# Danio rerio card19 (chromosome 9 open reading frame 89)

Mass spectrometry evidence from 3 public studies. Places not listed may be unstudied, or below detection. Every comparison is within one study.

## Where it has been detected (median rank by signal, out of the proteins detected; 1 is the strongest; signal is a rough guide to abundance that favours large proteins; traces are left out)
ventricle: #1200 of 5000 (1 study)
atrium: #1500 of 5300 (1 study)
PAC2 cells: #3800 of 6400 (1 study)
embryo: #5100 of 7700 (1 study)